## Rab18, GH11193p, Drosophila melanogaster

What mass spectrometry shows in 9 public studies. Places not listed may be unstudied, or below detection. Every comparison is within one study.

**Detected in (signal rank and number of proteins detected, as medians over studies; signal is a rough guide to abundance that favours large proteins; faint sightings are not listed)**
flight muscle: rank 1500 of 2200 (1 study)
head: rank 2500 of 5800 (2 studies, 2000 to 3000)
S2R+ cells: rank 2700 of 4200 (1 study)
prepupa: rank 3900 of 6900 (1 study)
testis: rank 3900 of 5700 (1 study)

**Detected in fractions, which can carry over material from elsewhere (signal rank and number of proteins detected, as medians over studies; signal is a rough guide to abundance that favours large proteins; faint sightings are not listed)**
S2 cells, lipid droplets: rank 300 of 4100 (1 study)
L2-4 cells, membranes: rank 340 of 3900 (1 study)
L2-4 cells, final pellet: rank 330 of 3300 (1 study)
L2-4 cells, soluble nuclear extract: rank 550 of 3800 (1 study)
L2-4 cells, cytoplasm: rank 650 of 3300 (1 study)
L2-4 cells, chromatin: rank 670 of 3400 (1 study)

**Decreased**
dissected guts of adult female Drosophila melanogaster | P. entomophila infection (16 h) vs uninfected | 1.7x (n=5)
Drosophila S2R+ cells | Fl(2)d knockdown vs lacZ control knockdown | 1.5x (n=4)